== FOXL1 (Forkhead box protein L1) in Homo sapiens ==

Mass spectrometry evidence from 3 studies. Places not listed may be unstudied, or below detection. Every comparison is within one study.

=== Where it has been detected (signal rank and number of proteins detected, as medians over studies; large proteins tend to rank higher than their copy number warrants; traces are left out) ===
- decidua | #420 of 1900 (1 study)

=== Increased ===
- human IMR90 lung fibroblasts | 8 uM Bortezomib (4 h) vs untreated, proliferative cells | 4.2× (n=4)
- human IMR90 lung fibroblasts | 8 uM Bortezomib (4 h) vs untreated, senescent cells | 5.2× (n=4)

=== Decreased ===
- proliferative early-passage human IMR90 lung fibroblasts | DMAG-17 (3 days) vs untreated | 1.5× (n=3)
- human IMR90 lung fibroblasts | replicative senescence vs proliferative | 1.5× (n=4)

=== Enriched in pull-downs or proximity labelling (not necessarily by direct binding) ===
- streptavidin pull-downs from human 293T cells expressing TurboID | TurboID-FOXL1 pull-down vs TurboID alone | quantified only in FOXL1 bait (n=3)